PA4974 – Probable outer membrane protein in Pseudomonas aeruginosa

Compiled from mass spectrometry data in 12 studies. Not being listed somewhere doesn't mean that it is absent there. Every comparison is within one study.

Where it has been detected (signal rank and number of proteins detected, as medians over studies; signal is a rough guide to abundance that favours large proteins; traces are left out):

• cultured cells (Pseudomonas aeruginosa with Pseudomonas phage phiKZ)	no. 300 of 3300 (1 study)
• cultured cells	no. 620 of 2800 (8 studies, middle half 320 to 750)
• intracellular in epithelial cells (Pseudomonas aeruginosa with Homo sapiens)	no. 1200 of 4200 (1 study)
• cultured cells (Pseudomonas aeruginosa with Pseudomonas phage WCHPA-P1)	no. 1300 of 3400 (1 study)

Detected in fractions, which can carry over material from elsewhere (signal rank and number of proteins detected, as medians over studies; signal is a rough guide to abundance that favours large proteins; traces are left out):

• cultured cells, outer membrane	no. 16 of 490 (1 study)
• cultured cells, membranes	no. 31 of 430 (1 study)
• cultured cells, extracellular vesicles	no. 120 of 1200 (1 study)
• cultured cells, culture medium	no. 100 of 440 (1 study)

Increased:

• carbenicillin (4 h) vs untreated 4 h control [Pseudomonas aeruginosa clinical isolate LESB58 grown in cation-adjusted Mueller-Hinton broth]: 1.6× (n=4)
• oxaborole-resistant mutant 5 vs wild type [Pseudomonas aeruginosa cultured in LB medium to early stationary phase]: 1.5× (n=4)
• oxaborole-resistant mutant 7 vs wild type [Pseudomonas aeruginosa cultured in LB medium to early stationary phase]: 1.5× (n=4)
• oxaborole-resistant mutant 10 vs wild type [Pseudomonas aeruginosa cultured in LB medium to early stationary phase]: 1.5× (n=4)
• oxaborole-resistant mutant 11 vs wild type [Pseudomonas aeruginosa cultured in LB medium to early stationary phase]: 1.8× (n=4)